**Canis lupus OXSR1 (Oxidative stress responsive kinase 1)**

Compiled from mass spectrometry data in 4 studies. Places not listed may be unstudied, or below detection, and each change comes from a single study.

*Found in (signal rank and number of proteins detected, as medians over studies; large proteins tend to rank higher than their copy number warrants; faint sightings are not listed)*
endothelial colony-forming cells [#1300 of 7200 (1 study)]
cerebrospinal fluid [#510 of 1000 (1 study)]
MDCK cells (Canis lupus familiaris with Influenza A virus) [#820 of 1300 (1 study)]
SI-6 cells (Canis lupus familiaris with Influenza A virus) [#840 of 1300 (1 study)]

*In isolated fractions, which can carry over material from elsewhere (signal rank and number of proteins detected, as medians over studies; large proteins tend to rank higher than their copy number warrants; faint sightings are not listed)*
distal colon, mucus [#860 of 3600 (1 study)]
ileum, mucus [#850 of 3100 (1 study)]
jejunum, mucus [#960 of 3500 (1 study)]
proximal colon, mucus [#940 of 3200 (1 study)]